# Torsin 1A interacting protein 2 (TOR1AIP2), Chlorocebus sabaeus

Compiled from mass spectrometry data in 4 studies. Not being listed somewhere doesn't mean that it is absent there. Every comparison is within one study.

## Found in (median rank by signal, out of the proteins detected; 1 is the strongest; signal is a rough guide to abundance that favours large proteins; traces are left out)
COS-7 cells — no. 2500 of 7900 (1 study)
Vero E6 cells — no. 2700 of 6100 (1 study)
Vero E6 cells (Chlorocebus sabaeus with Severe acute respiratory syndrome coronavirus 2) — no. 2400 of 4400 (3 studies, 920 to 2800)